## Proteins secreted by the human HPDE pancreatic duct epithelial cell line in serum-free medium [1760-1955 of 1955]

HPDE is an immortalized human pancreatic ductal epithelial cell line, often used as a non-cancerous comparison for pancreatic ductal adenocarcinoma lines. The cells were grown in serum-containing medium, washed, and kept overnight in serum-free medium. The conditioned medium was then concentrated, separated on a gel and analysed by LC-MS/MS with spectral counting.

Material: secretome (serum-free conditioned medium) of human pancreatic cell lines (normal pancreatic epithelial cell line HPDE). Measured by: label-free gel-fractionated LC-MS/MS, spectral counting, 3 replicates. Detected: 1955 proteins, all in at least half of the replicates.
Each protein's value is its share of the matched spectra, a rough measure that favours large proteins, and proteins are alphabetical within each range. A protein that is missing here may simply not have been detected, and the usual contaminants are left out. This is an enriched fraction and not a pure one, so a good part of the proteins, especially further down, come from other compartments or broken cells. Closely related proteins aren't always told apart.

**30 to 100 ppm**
• ACOT1/ACOT2 Acyl-coenzyme A thioesterase 1 [Q86TX2]: usual location: cytoplasm and cytosol
• ACOT13 Acyl-coenzyme A thioesterase 13 [Q9NPJ3]: usual location: cytoplasm and cytosol
• ADM Pro-adrenomedullin [P35318]: usual location: secreted
• ADRM1 Proteasomal ubiquitin receptor ADRM1 [Q16186]: usual location: cytoplasm and nucleus
• AIDA Axin interactor, dorsalization-associated protein [Q96BJ3]
• AKT3 RAC-gamma serine/threonine-protein kinase [Q9Y243]: usual location: nucleus and cytoplasm
• ALYREF THO complex subunit 4 [Q86V81]: usual location: nucleus and cytoplasm
• AMDHD2 N-acetylglucosamine-6-phosphate deacetylase [Q9Y303]
• ANK3 Ankyrin-3 [Q12955]: usual location: cytoplasm and cytoskeleton
• AOC3/AOC2 Amine oxidase [copper-containing] 3 [Q16853]: usual location: cell membrane
• AP2A2 AP-2 complex subunit alpha-2 [O94973]: usual location: cell membrane and membrane
• ARFGAP3 ADP-ribosylation factor GTPase-activating protein 3 [Q9NP61]: usual location: cytoplasm and Golgi
• ARFGEF1/CYTH4 Brefeldin A-inhibited guanine nucleotide-exchange protein 1 [Q9Y6D6]: usual location: cytoplasm and perinuclear region
• ARFIP1 Arfaptin-1 [P53367]: usual location: Golgi
• ARHGAP12 Rho GTPase-activating protein 12 [Q8IWW6]
• ARRDC1 Arrestin domain-containing protein 1 [Q8N5I2]: usual location: cell membrane
• ATP6V0A1 V-type proton ATPase 116 kDa subunit a 1 [Q93050]: usual location: cytoplasmic vesicle and clathrin-coated vesicle membrane
• ATP6V1H V-type proton ATPase subunit H [Q9UI12]: usual location: cytoplasmic vesicle and clathrin-coated vesicle membrane
• BCAP31 B-cell receptor-associated protein 31 [P51572]: usual location: endoplasmic reticulum
• BDH2 Dehydrogenase/reductase SDR family member 6 [Q9BUT1]: usual location: cytoplasm
• CAPNS2 Calpain small subunit 2 [Q96L46]: usual location: cytoplasm and cell membrane
• CBR4 3-oxoacyl-[acyl-carrier-protein] reductase [Q8N4T8]: usual location: mitochondrion
• CBS Cystathionine beta-synthase [P35520]: usual location: cytoplasm and nucleus
• CCDC25 Coiled-coil domain-containing protein 25 [Q86WR0]: usual location: cell membrane and endomembrane system
• CCS Copper chaperone for superoxide dismutase [O14618]: usual location: cytoplasm
• CD151 CD151 antigen [P48509]: usual location: cell membrane
• CD2AP CD2-associated protein [Q9Y5K6]: usual location: cytoplasm and cytoskeleton
• CD55 Complement decay-accelerating factor [P08174]: usual location: cell membrane and secreted
• CDH4 Cadherin-4 [P55283]: usual location: cell membrane
• CHCHD4 Mitochondrial intermembrane space import and assembly protein 40 [Q8N4Q1]: usual location: mitochondrion
• CHD4/CHD5/CHD3 Chromodomain-helicase-DNA-binding protein 4 [Q14839]: usual location: nucleus and cytoplasm
• CHMP1A Charged multivesicular body protein 1a [Q9HD42]: usual location: cytoplasm and endosome membrane
• CHMP4A Charged multivesicular body protein 4a [Q9BY43]: usual location: cytoplasmic vesicle membrane and late endosome membrane
• CHMP4B Charged multivesicular body protein 4b [Q9H444]: usual location: cytoplasm and cytosol
• CNN2 Calponin-2 [Q99439]
• COL15A1 Collagen alpha-1(XV) chain [P39059]: usual location: secreted and extracellular space
• COL1A2 Collagen alpha-2(I) chain [P08123]: usual location: secreted and extracellular space
• COL3A1 Collagen alpha-1(III) chain [P02461]: usual location: secreted and extracellular space
• COPS7B COP9 signalosome complex subunit 7b [Q9H9Q2]: usual location: cytoplasm and nucleus
• COPZ1 Coatomer subunit zeta-1 [P61923]: usual location: cytoplasm and Golgi
• COX17 Cytochrome c oxidase copper chaperone [Q14061]: usual location: mitochondrion and cytoplasm
• CPQ Carboxypeptidase Q [Q9Y646]: usual location: endoplasmic reticulum and Golgi
• CSF1 Macrophage colony-stimulating factor 1 [P09603]: usual location: cell membrane and secreted
• CSK/MATK Tyrosine-protein kinase CSK [P41240]: usual location: cytoplasm and cell membrane
• CSRP2 Cysteine and glycine-rich protein 2 [Q16527]: usual location: nucleus
• CTSS Cathepsin S [P25774]: usual location: lysosome and secreted
• CTTN Src substrate cortactin [Q14247]: usual location: cytoplasm and cytoskeleton
• DDX46 Probable ATP-dependent RNA helicase DDX46 [Q7L014]: usual location: nucleus and cajal body
• DECR1 2,4-dienoyl-CoA reductase [(3E)-enoyl-CoA-producing], mitochondrial [Q16698]: usual location: mitochondrion
• DNAJB11 DnaJ homolog subfamily B member 11 [Q9UBS4]: usual location: endoplasmic reticulum
• DUSP23 Dual specificity protein phosphatase 23 [Q9BVJ7]: usual location: cytoplasm and cytosol
• EIF1AD Probable RNA-binding protein EIF1AD [Q8N9N8]: usual location: nucleus
• EIF4EBP1 Eukaryotic translation initiation factor 4E-binding protein 1 [Q13541]: usual location: cytoplasm and nucleus
• EML4 Echinoderm microtubule-associated protein-like 4 [Q9HC35]: usual location: cytoplasm and cytoskeleton
• EPHX1 Epoxide hydrolase 1 [P07099]: usual location: microsome membrane and endoplasmic reticulum
• ETFA Electron transfer flavoprotein subunit alpha, mitochondrial [P13804]: usual location: mitochondrion
• ETFB Electron transfer flavoprotein subunit beta [P38117]: usual location: mitochondrion
• FAM169A Soluble lamin-associated protein of 75 kDa [Q9Y6X4]: usual location: nucleus
• FBXO22 F-box only protein 22 [Q8NEZ5]: usual location: cytoplasm and nucleus
• FGFBP3 Fibroblast growth factor-binding protein 3 [Q8TAT2]: usual location: secreted
• FIS1 Mitochondrial fission 1 protein [Q9Y3D6]: usual location: mitochondrion and peroxisome
• FKBP5 Peptidyl-prolyl cis-trans isomerase FKBP5 [Q13451]: usual location: cytoplasm and nucleus
• FN3K Fructosamine-3-kinase [Q9H479]
• FSIP2 Fibrous sheath-interacting protein 2 [Q5CZC0]
• G3BP2 Ras GTPase-activating protein-binding protein 2 [Q9UN86]: usual location: cytoplasm and stress granule
• GALE UDP-glucose 4-epimerase [Q14376]
• GALNT10/GALNTL6 Polypeptide N-acetylgalactosaminyltransferase 10 [Q86SR1]: usual location: Golgi
• GAMT Guanidinoacetate N-methyltransferase [Q14353]
• GCHFR GTP cyclohydrolase 1 feedback regulatory protein [P30047]: usual location: nucleus and cytoplasm
• GINS3 DNA replication complex GINS protein PSF3 [Q9BRX5]: usual location: nucleus and chromosome
• GMDS GDP-mannose 4,6 dehydratase [O60547]
• GP1BA Platelet glycoprotein Ib alpha chain [P07359]: usual location: membrane
• GPRC5A Retinoic acid-induced protein 3 [Q8NFJ5]: usual location: cell membrane and cytoplasmic vesicle membrane
• H1-5 Histone H1.5 [P16401]: usual location: nucleus and chromosome
• HDGFL2 Hepatoma-derived growth factor-related protein 2 [Q7Z4V5]: usual location: nucleus and cytoplasm
• HIKESHI Protein Hikeshi [Q53FT3]: usual location: cytoplasm and cytosol
• HNRNPUL2 Heterogeneous nuclear ribonucleoprotein U-like protein 2 [Q1KMD3]: usual location: nucleus
• HPCAL1/HPCA Hippocalcin-like protein 1 [P37235]: usual location: membrane
• HSCB Iron-sulfur cluster co-chaperone protein HscB [Q8IWL3]: usual location: cytoplasm and mitochondrion
• IFIT3 Interferon-induced protein with tetratricopeptide repeats 3 [O14879]: usual location: cytoplasm and mitochondrion
• IFITM3 Interferon-induced transmembrane protein 3 [Q01628]: usual location: cell membrane and late endosome membrane
• IL36G Interleukin-36 gamma [Q9NZH8]: usual location: cytoplasm and secreted
• INA Alpha-internexin [Q16352]
• INPP1 Inositol polyphosphate 1-phosphatase [P49441]
• IRGQ Immunity-related GTPase family Q protein [Q8WZA9]: usual location: lysosome and cytoplasmic vesicle
• IST1 IST1 homolog [P53990]: usual location: cytoplasmic vesicle and cytoplasm
• KPNA3 Importin subunit alpha-4 [O00505]: usual location: cytoplasm and nucleus
• KPNA4 Importin subunit alpha-3 [O00629]: usual location: cytoplasm and nucleus
• LAMTOR3 Ragulator complex protein LAMTOR3 [Q9UHA4]: usual location: late endosome membrane
• LGALS3 Galectin-3 [P17931]: usual location: cytoplasm and nucleus
• LGALS8 Galectin-8 [O00214]: usual location: cytoplasmic vesicle and cytoplasm
• LIMA1 LIM domain and actin-binding protein 1 [Q9UHB6]: usual location: cytoplasm and cell junction
• LRATD2 Protein LRATD2 [Q96KN1]
• LTBP1 Latent-transforming growth factor beta-binding protein 1 [Q14766]: usual location: secreted and extracellular space
• MAN1B1/ZNF862 Endoplasmic reticulum mannosyl-oligosaccharide 1,2-alpha-mannosidase [Q9UKM7]: usual location: endoplasmic reticulum
• MICA MHC class I polypeptide-related sequence A [Q29983]: usual location: cell membrane and cytoplasm
• MKI67 Proliferation marker protein Ki-67 [P46013]: usual location: chromosome and nucleus
• MPRIP Myosin phosphatase Rho-interacting protein [Q6WCQ1]: usual location: cytoplasm and cytoskeleton
• MRPL12 Large ribosomal subunit protein bL12m [P52815]: usual location: mitochondrion
• MYL1/MYL3 Myosin light chain 1/3, skeletal muscle isoform [P05976]
• NCKAP1 Nck-associated protein 1 [Q9Y2A7]: usual location: cell membrane and cell projection
• NDRG3 Protein NDRG3 [Q9UGV2]
• NHERF1 Na(+)/H(+) exchange regulatory cofactor NHE-RF1 [O14745]: usual location: cytoplasm and apical cell membrane
• NPEPL1 Probable aminopeptidase NPEPL1 [Q8NDH3]
• NR2C2AP Nuclear receptor 2C2-associated protein [Q86WQ0]: usual location: nucleus
• NRAS GTPase NRas [P01111]: usual location: cell membrane and Golgi
• NUDCD2 NudC domain-containing protein 2 [Q8WVJ2]: usual location: chromosome and centromere
• NUDT14 Uridine diphosphate glucose pyrophosphatase NUDT14 [O95848]: usual location: cytoplasm
• NUDT16 U8 snoRNA-decapping enzyme [Q96DE0]: usual location: nucleus and nucleoplasm
• NUP93 Nuclear pore complex protein Nup93 [Q8N1F7]: usual location: nucleus and nuclear pore complex
• ORM2 Alpha-1-acid glycoprotein 2 [P19652]: usual location: secreted
• OSBP Oxysterol-binding protein 1 [P22059]: usual location: cytoplasm and cytosol
• P4HA2 Prolyl 4-hydroxylase subunit alpha-2 [O15460]: usual location: endoplasmic reticulum
• PCID2 PCI domain-containing protein 2 [Q5JVF3]: usual location: cytoplasm and nucleus
• PCOLCE Procollagen C-endopeptidase enhancer 1 [Q15113]: usual location: secreted
• PDCD10 Programmed cell death protein 10 [Q9BUL8]: usual location: cytoplasm and Golgi
• PDCD6 Programmed cell death protein 6 [O75340]: usual location: endoplasmic reticulum and cytoplasmic vesicle
• PHYHIPL Phytanoyl-CoA hydroxylase-interacting protein-like [Q96FC7]
• PICALM Phosphatidylinositol-binding clathrin assembly protein [Q13492]: usual location: cell membrane and membrane
• PIN1/PIN1P1 Peptidyl-prolyl cis-trans isomerase NIMA-interacting 1 [Q13526]: usual location: nucleus and cytoplasm
• PLA2G15 Lysosomal phospholipase A and acyltransferase [Q8NCC3]: usual location: lysosome and secreted
• PLEKHA6 Pleckstrin homology domain-containing family A member 6 [Q9Y2H5]
• PLRG1 Pleiotropic regulator 1 [O43660]: usual location: nucleus
• PLXNA1 Plexin-A1 [Q9UIW2]: usual location: cell membrane
• PPIL3 Peptidyl-prolyl cis-trans isomerase-like 3 [Q9H2H8]
• PPP1R14A Protein phosphatase 1 regulatory subunit 14A [Q96A00]: usual location: cytoplasm
• PPP3R1 Calcineurin subunit B type 1 [P63098]: usual location: cytoplasm and cytosol
• PPWD1 Peptidylprolyl isomerase domain and WD repeat-containing protein 1 [Q96BP3]: usual location: nucleus
• PREPL Prolyl endopeptidase-like [Q4J6C6]: usual location: cytoplasm and cytosol
• PSMB10 Proteasome subunit beta type-10 [P40306]: usual location: cytoplasm and nucleus
• PTPN23 Tyrosine-protein phosphatase non-receptor type 23 [Q9H3S7]: usual location: nucleus and cytoplasm
• PTS 6-pyruvoyl tetrahydrobiopterin synthase [Q03393]
• PUS7 Pseudouridylate synthase 7 homolog [Q96PZ0]: usual location: nucleus
• RAB35 Ras-related protein Rab-35 [Q15286]: usual location: cell membrane and membrane
• RABGAP1 Rab GTPase-activating protein 1 [Q9Y3P9]: usual location: cytoplasm and cytosol
• RABGAP1L Rab GTPase-activating protein 1-like [Q5R372]: usual location: cytoplasmic vesicle and early endosome
• RAD50 DNA repair protein RAD50 [Q92878]: usual location: nucleus and chromosome
• RAE1 mRNA export factor RAE1 [P78406]: usual location: cytoplasm and nucleus
• RANBP2 E3 SUMO-protein ligase RanBP2 [P49792]: usual location: nucleus and nuclear pore complex
• RBM12 RNA-binding protein 12 [Q9NTZ6]: usual location: nucleus
• RBM15 RNA-binding protein 15 [Q96T37]: usual location: nucleus and nucleoplasm
• RCC1 Regulator of chromosome condensation [P18754]: usual location: nucleus and chromosome
• RHOC Rho-related GTP-binding protein RhoC [P08134]: usual location: cell membrane and cleavage furrow
• RHOG Rho-related GTP-binding protein RhoG [P84095]: usual location: cell membrane
• RPL36A/RPL36AL Large ribosomal subunit protein eL42 [P83881]: usual location: cytoplasm
• RPS2 Small ribosomal subunit protein uS5 [P15880]: usual location: cytoplasm and nucleus
• RRAGC/RRAGD Ras-related GTP-binding protein C [Q9HB90]: usual location: cytoplasm and nucleus
• RRAS2 Ras-related protein R-Ras2 [P62070]: usual location: cell membrane and Golgi
• SAA1/SAA2 Serum amyloid A-1 protein [P0DJI8]: usual location: secreted
• SART3 Spliceosome associated factor 3, U4/U6 recycling protein [Q15020]: usual location: nucleus and nucleoplasm
• SEC24C Protein transport protein Sec24C [P53992]: usual location: cytoplasmic vesicle and copii-coated vesicle membrane
• SETD3 Actin-histidine N-methyltransferase [Q86TU7]: usual location: cytoplasm and nucleus
• SF1 Splicing factor 1 [Q15637]: usual location: nucleus
• SF3A1 Splicing factor 3A subunit 1 [Q15459]: usual location: nucleus
• SHTN1 Shootin-1 [A0MZ66]: usual location: perikaryon and cell projection
• SLC16A1 Monocarboxylate transporter 1 [P53985]: usual location: cell membrane and basolateral cell membrane
• SLC2A1 Solute carrier family 2, facilitated glucose transporter member 1 [P11166]: usual location: cell membrane and melanosome
• SMC4 Structural maintenance of chromosomes protein 4 [Q9NTJ3]: usual location: nucleus and cytoplasm
• SMYD5 Protein-lysine N-trimethyltransferase SMYD5 [Q6GMV2]: usual location: cytoplasm
• SNRPA U1 small nuclear ribonucleoprotein A [P09012]: usual location: nucleus
• SNX1 Sorting nexin-1 [Q13596]: usual location: endosome membrane and Golgi
• SPARCL1 SPARC-like protein 1 [Q14515]: usual location: secreted and extracellular space
• SPP2 Secreted phosphoprotein 24 [Q13103]: usual location: secreted
• SRSF2/SRSF8 Serine/arginine-rich splicing factor 2 [Q01130]: usual location: nucleus and nucleoplasm
• SRXN1 Sulfiredoxin-1 [Q9BYN0]: usual location: cytoplasm
• SYAP1 Synapse-associated protein 1 [Q96A49]: usual location: cytoplasm and perinuclear region
• SYN2 Synapsin-2 [Q92777]: usual location: synapse
• SZRD1 SUZ RNA-binding domain-containing [Q7Z422]
• TBC1D2B TBC1 domain family member 2B [Q9UPU7]: usual location: early endosome
• TBCD Tubulin-specific chaperone D [Q9BTW9]: usual location: cell junction and tight junction
• TBL1XR1/TBL1X/TBL1Y F-box-like/WD repeat-containing protein TBL1XR1 [Q9BZK7]: usual location: nucleus
• THTPA Thiamine-triphosphatase [Q9BU02]: usual location: cytoplasm
• THY1 Thy-1 membrane glycoprotein [P04216]: usual location: cell membrane
• THYN1 Thymocyte nuclear protein 1 [Q9P016]: usual location: nucleus
• TIMM13 Mitochondrial import inner membrane translocase subunit Tim13 [Q9Y5L4]: usual location: mitochondrion
• TIMM9 Mitochondrial import inner membrane translocase subunit Tim9 [Q9Y5J7]: usual location: mitochondrion
• TMF1 TATA element modulatory factor [P82094]: usual location: cytoplasm and nucleus
• TNFRSF1A Tumor necrosis factor receptor superfamily member 1A [P19438]: usual location: cell membrane and Golgi
• TNFRSF21 Tumor necrosis factor receptor superfamily member 21 [O75509]: usual location: cell membrane
• TOR1AIP1 Torsin-1A-interacting protein 1 [Q5JTV8]: usual location: nucleus
• TRIM16/TRIM16L Tripartite motif-containing protein 16 [O95361]: usual location: cytoplasm
• TRIOBP TRIO and F-actin-binding protein [Q9H2D6]: usual location: nucleus and cytoplasm
• TRMT6 tRNA (adenine(58)-N(1))-methyltransferase non-catalytic subunit TRM6 [Q9UJA5]: usual location: nucleus
• TSC22D1 TSC22 domain family protein 1 [Q15714]: usual location: cytoplasm and nucleus
• TSKU Tsukushi [Q8WUA8]: usual location: secreted
• UBE2D2 Ubiquitin-conjugating enzyme E2 D2 [P62837]
• UBE2O (E3-independent) E2 ubiquitin-conjugating enzyme [Q9C0C9]: usual location: cytoplasm and nucleus
• UBE4A Ubiquitin conjugation factor E4 A [Q14139]: usual location: cytoplasm
• UBQLN1/UBQLN4 Ubiquilin-1 [Q9UMX0]: usual location: cytoplasm and nucleus
• UBXN7 UBX domain-containing protein 7 [O94888]: usual location: nucleus
• VNN1 Pantetheinase [O95497]: usual location: cell membrane
• VPS28 Vacuolar protein sorting-associated protein 28 homolog [Q9UK41]: usual location: cell membrane and late endosome membrane
• VTA1 Vacuolar protein sorting-associated protein VTA1 homolog [Q9NP79]: usual location: cytoplasm and endosome membrane
• WNK1/WNK4/WNK2 Serine/threonine-protein kinase WNK1 [Q9H4A3]: usual location: cytoplasm and nucleus
• ZBTB8OS Protein archease [Q8IWT0]
• ZPR1 Zinc finger protein ZPR1 [O75312]: usual location: nucleus and nucleolus